## TG 16:0_20:0_20:1

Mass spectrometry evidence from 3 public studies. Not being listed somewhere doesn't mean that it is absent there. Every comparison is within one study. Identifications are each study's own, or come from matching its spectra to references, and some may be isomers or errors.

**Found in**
- U2OS cells (Homo sapiens) — 1 study
- kidney (Mus musculus) — 1 study

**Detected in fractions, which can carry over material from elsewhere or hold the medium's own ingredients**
- blood plasma, lipoprotein fractions (Mus musculus) — 1 study

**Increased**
- dimerizer (24 h) vs untreated, in human U2OS osteosarcoma cells expressing Dmr-PERK: 2.6× (n=3)